A0A0K8RN83 (Calreticulin), Ixodes ricinus

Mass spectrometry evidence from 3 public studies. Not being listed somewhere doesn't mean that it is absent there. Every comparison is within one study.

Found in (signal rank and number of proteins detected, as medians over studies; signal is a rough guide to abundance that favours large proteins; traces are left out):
• midgut [rank 130 of 510 (2 studies, 110 to 150)]
• eggs [rank 110 of 210 (1 study)]

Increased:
• midgut of Ixodes ricinus nymphs; two days of feeding vs unfed: 6.3x (n=3)
• midgut of Ixodes ricinus nymphs; fully fed vs unfed: 10x (n=3)
• midgut of Ixodes ricinus nymphs; blood feeding vs serum feeding: 3.7x (n=3)